Title: Felis catus Retinol binding protein 4 (RBP4)

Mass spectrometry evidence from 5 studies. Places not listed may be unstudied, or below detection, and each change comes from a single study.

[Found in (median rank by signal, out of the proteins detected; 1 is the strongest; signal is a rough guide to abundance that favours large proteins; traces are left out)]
- blood serum | rank 190 of 860 (2 studies, 90 to 280)
- renal cortex | rank 350 of 2600 (1 study)
- urine | rank 120 of 200 (1 study)
- renal medulla | rank 830 of 2400 (1 study)

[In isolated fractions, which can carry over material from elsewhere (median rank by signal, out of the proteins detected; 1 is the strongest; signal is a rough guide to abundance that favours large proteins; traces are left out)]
- kidney, amyloid fibril extract | rank 76 of 390 (1 study)